**Uncharacterized protein (TGGT1_293360) in Toxoplasma gondii [A0A125YR46]**

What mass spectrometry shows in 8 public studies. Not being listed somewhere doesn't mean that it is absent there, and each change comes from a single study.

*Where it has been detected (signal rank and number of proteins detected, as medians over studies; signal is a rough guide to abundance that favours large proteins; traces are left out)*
tachyzoites [#480 of 4400 (3 studies, 340 to 700)]
cultured cells [#730 of 2600 (1 study)]

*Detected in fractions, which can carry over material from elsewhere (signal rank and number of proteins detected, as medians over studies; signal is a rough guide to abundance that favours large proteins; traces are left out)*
tachyzoites, cytoskeleton [#260 of 980 (1 study)]

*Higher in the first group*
Toxoplasma gondii infection vs uninfected, in cultured human cells: quantified only in infected (n=6)

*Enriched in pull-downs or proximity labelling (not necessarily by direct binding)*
FRM1-TurboID biotinylation vs parental strain without TurboID, in streptavidin pull-downs from Toxoplasma gondii RH tachyzoites grown in human fibroblasts: quantified only in FRM1-TurboID (n=3)
TgTEP-TurboID vs wild type, 30 min biotin, in streptavidin pull-downs of biotinylated proteins from Toxoplasma gondii RH tachyzoites: 110× (n=3)